Rattus norvegicus Ddx41, RNA helicase [B2RYL8]

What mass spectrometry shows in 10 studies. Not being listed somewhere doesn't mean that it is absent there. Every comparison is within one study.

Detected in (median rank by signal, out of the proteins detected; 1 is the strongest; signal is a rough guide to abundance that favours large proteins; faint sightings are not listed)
• heart primordium; rank 1600 of 7200 (1 study)
• INS-1 cells; rank 1300 of 5000 (1 study)
• INS-1E cells; rank 2000 of 10000 (1 study)
• primitive heart tube; rank 2100 of 7100 (1 study)
• R28 cells; rank 2000 of 4200 (1 study)
• bone marrow mesenchymal stromal cells; rank 2800 of 7300 (1 study)
• neurointermediate lobe of pituitary; rank 3500 of 7300 (2 studies, 3100 to 3900)
• NR8383 cells; rank 3300 of 6000 (1 study)
• kidney tubules; rank 4100 of 5900 (1 study)
• glomerulus; rank 4300 of 6200 (1 study)

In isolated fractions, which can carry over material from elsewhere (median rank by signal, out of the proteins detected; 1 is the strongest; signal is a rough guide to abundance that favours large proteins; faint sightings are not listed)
• INS-1E cells, nucleus; rank 710 of 9300 (1 study)
• INS-1E cells, membranes; rank 2300 of 9300 (1 study)

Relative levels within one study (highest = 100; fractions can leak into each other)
• fractions of INS-1E cells: nucleus 100, whole 18, membranes 14, cytoplasm 12

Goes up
• 3 days of differentiation vs undifferentiated myoblasts [membrane-enriched fraction of rat L6 myoblast cell line differentiated into myotubes]: 1.3x (n=3)
• 7-day myotubes vs undifferentiated myoblasts [membrane-enriched fraction of rat L6 myoblast cell line differentiated into myotubes]: 1.5x (n=3)

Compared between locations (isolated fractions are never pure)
• cytoplasm vs total lysate [Rattus norvegicus INS-1E cells]: 1.8x lower (n=3)
• membrane fraction vs total lysate [Rattus norvegicus INS-1E cells]: 1.5x lower (n=3)
• nucleus vs total lysate [Rattus norvegicus INS-1E cells]: 5.2x higher (n=3)